# Glutaminylleucine

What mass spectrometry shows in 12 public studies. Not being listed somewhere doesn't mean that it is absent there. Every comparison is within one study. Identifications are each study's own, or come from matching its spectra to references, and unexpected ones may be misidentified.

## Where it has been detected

- cecal contents (Mus musculus) [3 studies]
- feces (Homo sapiens) [2 studies]
- colon contents (Mus musculus) [2 studies]
- skeletal muscle (Bos taurus) [1 study]
- blood plasma (Homo sapiens) [1 study]
- blood serum (Homo sapiens) [1 study]
- cecal contents (Mus musculus with Clostridioides difficile) [1 study]
- feces (Mus musculus) [1 study]
- cecum (Mus musculus with Escherichia coli) [1 study]
- cecum (Mus musculus) [1 study]
- stomach contents (Mus musculus) [1 study]
- proximal small intestine contents (Mus musculus) [1 study]
- mid small intestine contents (Mus musculus) [1 study]
- distal small intestine contents (Mus musculus) [1 study]
- fruit (Phoenix dactylifera) [1 study]
- feces (microbial community with Homo sapiens) [1 study]

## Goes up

- week 2 vs week 1 after diagnosis [stool of people with primary Clostridioides difficile infection]: 2x (n=46)
- week 4 vs week 1 after diagnosis [stool of people with primary Clostridioides difficile infection]: 4x (n=36)

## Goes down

- amoxicillin vs vehicle [luminal contents of the cecum of C57BL/6 mice]: 7.5x (n=6)
- amoxicillin vs vehicle [luminal contents of the colon of C57BL/6 mice]: 3.4x (n=5)
- amoxicillin vs vehicle [luminal contents of the distal small intestine of C57BL/6 mice]: 2.6x (n=6)